Mus musculus Rnf111 E3 ubiquitin-protein ligase Arkadia

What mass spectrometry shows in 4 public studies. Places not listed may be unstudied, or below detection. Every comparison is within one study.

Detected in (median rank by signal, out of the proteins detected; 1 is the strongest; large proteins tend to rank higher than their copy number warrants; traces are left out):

spinal cord macrophages; rank 5000 of 8400 (1 study)

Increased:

Lsd1 knockout vs wild type — mouse CCE embryonic stem cells — 1.9x (n=4)

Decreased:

cycloheximide (12 h) vs untreated (12 h) — cultured early preimplantation embryos of mice — quantified only in Control 12 h (n=2)

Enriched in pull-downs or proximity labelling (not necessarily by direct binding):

APEX2-CDK3 proximity labeling vs control AAV — biotin-phenol proximity-labeled streptavidin pull-downs from AAV-infected primary mouse cortical neurons — quantified only in APEX2-CDK3 (n=3)